# Proteasome subunit beta type-2 (Psmb2), Rattus norvegicus [P40307]

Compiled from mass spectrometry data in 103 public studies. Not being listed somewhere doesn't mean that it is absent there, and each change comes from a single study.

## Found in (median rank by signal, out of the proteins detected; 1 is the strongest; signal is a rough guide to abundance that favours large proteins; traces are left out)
- cultured neuronal cells; no. 280 of 6300 (1 study)
- ovary; no. 180 of 2400 (1 study)
- spermatocytes; no. 300 of 4300 (1 study)
- spermatids; no. 340 of 4200 (1 study)
- thymus; no. 380 of 3800 (1 study)
- Sertoli cells; no. 410 of 4400 (1 study)
- primitive heart tube; no. 520 of 7100 (1 study)
- PC12 cells; no. 370 of 3600 (3 studies, 300 to 890)
- heart primordium; no. 550 of 7200 (1 study)
- cardiac fibroblasts; no. 390 of 2800 (1 study)
- INS-1 cells; no. 540 of 5000 (1 study)
- C6 cells; no. 280 of 1300 (1 study)
- INS-1E cells; no. 640 of 6300 (2 studies, 600 to 680)
- cerebellum molecular layer; no. 580 of 5100 (1 study)
- saliva; no. 150 of 360 (1 study)
- cerebrospinal fluid; no. 270 of 990 (1 study)
- cortical neurons; no. 510 of 3300 (2 studies, 250 to 760)
- blood; no. 340 of 1400 (1 study)
- prostate; no. 560 of 3900 (1 study)
- NR8383 cells; no. 560 of 3700 (2 studies, 530 to 580)
- lung; no. 660 of 5100 (3 studies, 250 to 750)
- cochlea; no. 440 of 2000 (1 study)
- astrocytes; no. 470 of 2200 (2 studies, 420 to 510)
- testis; no. 560 of 3000 (4 studies, 520 to 1000)
- RCS cells; no. 600 of 3400 (1 study)
- oligodendrocyte precursor cells; no. 620 of 3400 (1 study)
- primary hepatocytes; no. 540 of 2200 (1 study)
- skeletal muscle; no. 610 of 2600 (2 studies, 600 to 620)
- cerebellar white matter; no. 870 of 4900 (1 study)
- right atrium; no. 950 of 5700 (1 study)
- cardiomyocytes; no. 750 of 3500 (4 studies, 350 to 1100)
- spleen; no. 650 of 2600 (1 study)
- spinal cord; no. 970 of 5500 (4 studies, 580 to 1400)
- left atrium; no. 980 of 5600 (1 study)
- INS-1 832/13 cells; no. 740 of 3200 (1 study)
- atrial cardiomyocytes; no. 900 of 4400 (1 study)
- heart; no. 860 of 4000 (11 studies, middle half 750 to 1200)
- right ventricle; no. 1000 of 5300 (1 study)
- bone marrow mesenchymal stromal cells; no. 1200 of 7300 (1 study)
- liver; no. 800 of 3300 (13 studies, middle half 540 to 820)
- heart left ventricle; no. 820 of 3300 (4 studies, 600 to 1500)
- lateral septum; no. 900 of 3800 (1 study)
- cerebral cortex; no. 950 of 3900 (1 study)
- left ventricle; no. 1100 of 5400 (1 study)
- NR8383 macrophages; no. 590 of 1300 (1 study)
- hippocampus; no. 1100 of 4400 (9 studies, middle half 1100 to 1300)
- medial amygdala; no. 1100 of 4500 (1 study)
- glomerulus; no. 1300 of 6200 (1 study)
- brain; no. 1000 of 3000 (8 studies, middle half 840 to 1100)
- kidney; no. 980 of 2900 (5 studies, 820 to 1500)
- muscle; no. 700 of 1400 (1 study)
- bronchoalveolar lavage fluid; no. 620 of 1100 (1 study)
- medial prefrontal cortex; no. 1300 of 4500 (1 study)
- neocortex; no. 1200 of 3300 (1 study)
- ependymal cells; no. 690 of 1100 (1 study)
- kidney tubules; no. 1600 of 5900 (1 study)
- plantaris muscle; no. 700 of 1100 (1 study)
- colon; no. 900 of 1800 (1 study)
- nucleus accumbens; no. 1600 of 5900 (2 studies, 1400 to 1900)
- spinal dorsal horn; no. 880 of 1700 (1 study)
- trigeminal ganglion; no. 1500 of 4800 (1 study)
- heart ventricle; no. 1200 of 2100 (1 study)
- cardiomyocyte-neuron co-culture; no. 1200 of 2500 (1 study)
- frontal cortex; no. 2000 of 5800 (2 studies, 1600 to 2300)
- neurointermediate lobe of pituitary; no. 2300 of 7400 (2 studies, 2200 to 2400)
- submandibular gland; no. 1900 of 4700 (1 study)
- visual cortex; no. 1300 of 1900 (1 study)

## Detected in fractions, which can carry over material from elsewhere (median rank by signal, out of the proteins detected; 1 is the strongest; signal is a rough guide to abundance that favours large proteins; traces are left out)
- liver, microsomes; no. 35 of 5400 (1 study)
- brain, synaptic vesicles; no. 120 of 3200 (1 study)
- neonatal ventricular myocytes, culture medium; no. 120 of 620 (1 study)
- INS-1E cells, cytoplasm; no. 420 of 6800 (1 study)
- cultured neuronal cells, culture medium; no. 380 of 2900 (1 study)
- juxtamedullary renal cortex, depleted of abundant proteins; no. 420 of 1500 (1 study)
- L6 myoblasts, membranes; no. 870 of 6200 (1 study)
- PC12 cells, culture medium; no. 540 of 1900 (1 study)
- INS-1E cells, membranes; no. 2400 of 9300 (1 study)

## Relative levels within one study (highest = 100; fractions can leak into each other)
- fractions of INS-1E cells: cytoplasm 100, whole 46, membranes 8, nucleus 4

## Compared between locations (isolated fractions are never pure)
- cytoplasm vs total lysate — Rattus norvegicus INS-1E cells — 1.6× higher (n=3)
- membrane fraction vs total lysate — Rattus norvegicus INS-1E cells — 6.7× lower (n=3)
- nucleus vs total lysate — Rattus norvegicus INS-1E cells — 12× lower (n=3)
- testis vs kidney — Rattus norvegicus — 1.7× higher (n=4)